Title: NDUFV1 – NADH dehydrogenase [ubiquinone] flavoprotein 1, mitochondrial in Felis catus

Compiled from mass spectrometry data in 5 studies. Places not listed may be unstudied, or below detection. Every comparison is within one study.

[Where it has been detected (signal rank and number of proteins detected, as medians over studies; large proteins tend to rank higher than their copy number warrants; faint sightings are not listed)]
  heart: #120 of 530 (1 study)
  skeletal muscle: #280 of 2100 (1 study)
  brain: #220 of 1300 (1 study)
  renal cortex: #450 of 2600 (1 study)
  renal medulla: #440 of 2400 (1 study)
  oocytes: #850 of 3200 (1 study)